# Rattus norvegicus Brd2 – Bromodomain-containing protein 2 [Q6MGA9]

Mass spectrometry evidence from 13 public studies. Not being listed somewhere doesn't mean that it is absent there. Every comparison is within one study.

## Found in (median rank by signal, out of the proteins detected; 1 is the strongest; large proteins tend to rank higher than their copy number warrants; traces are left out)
* R28 cells; #630 of 4200 (1 study)
* heart primordium; #2400 of 7200 (1 study)
* thymus; #2000 of 3800 (1 study)
* INS-1 cells; #2300 of 5000 (1 study)
* INS-1E cells; #3300 of 10000 (1 study)
* INS-1 832/13 cells; #1900 of 3200 (1 study)
* testis; #1900 of 2800 (1 study)
* oligodendrocyte precursor cells; #2200 of 3400 (1 study)
* primitive heart tube; #3100 of 7100 (1 study)
* NR8383 cells; #3700 of 6000 (1 study)
* glomerulus; #4200 of 6200 (1 study)
* bone marrow mesenchymal stromal cells; #4800 of 7300 (1 study)
* heart; #4600 of 6700 (1 study)

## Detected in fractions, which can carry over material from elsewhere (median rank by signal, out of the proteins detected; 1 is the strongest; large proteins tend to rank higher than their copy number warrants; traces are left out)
* INS-1E cells, membranes; #1600 of 9300 (1 study)
* INS-1E cells, nucleus; #1800 of 9300 (1 study)

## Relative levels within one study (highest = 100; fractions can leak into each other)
* fractions of INS-1E cells: nucleus 100, membranes 91, whole 35, cytoplasm 6

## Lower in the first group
* thapsigargin 200 nM (24 h) vs untreated, in rat INS-1E insulinoma cells: 1.3× (n=2)

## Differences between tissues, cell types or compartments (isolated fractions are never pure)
* cytoplasm vs total lysate, in Rattus norvegicus INS-1E cells: 8× lower (n=3)
* membrane fraction vs total lysate, in Rattus norvegicus INS-1E cells: 2.1× higher (n=3)
* nucleus vs total lysate, in Rattus norvegicus INS-1E cells: 2.7× higher (n=3)